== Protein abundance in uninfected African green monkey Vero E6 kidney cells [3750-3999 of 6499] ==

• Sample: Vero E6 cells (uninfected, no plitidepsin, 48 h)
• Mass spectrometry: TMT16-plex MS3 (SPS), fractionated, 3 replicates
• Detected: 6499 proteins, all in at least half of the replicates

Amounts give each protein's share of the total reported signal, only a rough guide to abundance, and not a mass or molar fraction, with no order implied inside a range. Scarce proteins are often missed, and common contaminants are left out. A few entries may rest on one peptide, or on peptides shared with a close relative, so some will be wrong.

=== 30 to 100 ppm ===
ABL2; ACADVL; ADGRG1 from Macaca mulatta; ALAD from Macaca fascicularis; APC; ARHGEF40; AXL; B3GAT3; BOLA3; BSDC1; C19orf53; CCNK; CSTF3; DERA; DTNBP1; ECPAS; EHBP1; EIF1AD; EIF2AK2; ENPP4; EXOSC6; EXT2; FBXO38; FMO1; FNBP4; GALNT12; GMFB.
GNG10; GPAA1; GTF3C5; HLCS; HSCB; HSPA12A; IFRD1; IFT27; ISCA2; LPCAT1; LYN; MAP1A; METTL2B; MRTO4; MTCL1; MTF2; MYLK; NBEAL2; NCK2; NDE1; NEK7; NME6; NME7; NUDT1; NUDT16L1; PAN3; PAPLN.
PAPOLG; PEAK1; PEX3; PLXND1; PPOX; PPP3R1; PQBP1 from Gorilla gorilla; RANBP9; RBMS2; RBPJ; RERE; RETREG3; RHOB; RPLP2; RREB1; RRP7A; SERPINB8; SF3B6; SFN; SH3KBP1; SIKE1; SLC25A15; SPIN1; SRPK1; STXBP5; TBC1D22A; TK1.
TMEM135; TNRC6B; TOP3B; TRA2A; TRMT112; UBA52; UNC5D; VPS16; WWC1; ZNF512B; ZNF608.

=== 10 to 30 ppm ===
ABCF1; ACOX2; ADPRH; AIFM2; ARHGEF11; ARID1B; ARMC1; ATG9A.
ATP9B; ATR; CANT1; CASP8; CDHR2; CDK1 from Pongo abelii; CDKN1B; CEP350.
CHD7; COMMD5; CYC1; DAB2IP; DHPS; DHRS1; DHX37; DIAPH3.
DNAJB12; DOK1; DPF2; DYNLT1; ECD; ELP4; ENG; ERCC4.
EXOC6; FAM114A1; FAM98C; FEN1; FLRT3; FNTB; GARRE1; GIGYF1.
GNAO1; GTF2H2C/GTF2H2; H1-1; HDAC3; HERC1; HOGA1; HSPA14 from Macaca fascicularis; HYCC1.
IMPDH1; IPO13; ITPR2; KIAA1217; KIF20B; KLHL26; KMT2D; LARP1B.
LARP4; LGALS7; LIMD2; LRRC41; LRWD1; LSM3; LYRM4; MAP2K7.
MAP3K4; MAPK8IP3; MBIP; MED15; Mgu; MIDEAS; MORC3; MRPL19.
MRPL19 from Pongo abelii; MRPL44; MRPS12; MRPS16; MRPS2; MTERF3; MTMR2; MTX3.
NACC1; NFKBIE; NHLRC3; NOSIP from Macaca fascicularis; NOVA2; NPEPL1; NUDT3; NUF2.
PAOX; PCIF1; PDE8A; PDIA3 from Papio hamadryas; PDSS2; PHF12; POLR3B; PPAN from Pongo abelii.
PPM1F; PPP2R3A; PRPF40B; PRR12; PTCD3; PTGR1; PYCR1; RAB22A.
RAB43; RAB5A; RAF1; RANBP10; RAVER1; RCC1L; RNPC3; RPL7L1.
SAAL1; SEC24A; SELENOH from Macaca fascicularis; SEPHS1; SET; SETDB1; SLC30A1 from Macaca fascicularis; SLC30A6.
SLC67A1; SNX17; SNX30; SP2; SRC; STK26; STX5; SZRD1.
TIMM13; TMCC1; TMED1; TMSB4X; TONSL; TPI1 from Macaca fascicularis; TPP1 from Macaca fascicularis; TRAPPC5.
TRIP6; TRIT1; TSSC4; TWSG1; UBN2; UNC45A; UQCRB; USP36.
VAMP7; VPS41; WDR83; WDR89 from Pongo abelii; WWP1; ZC3HAV1; ZCCHC3; ZMYM2 from Pongo abelii.
ZNF316; ZNF384; ZNF385A; ZNF687; ZSWIM8; ZZZ3.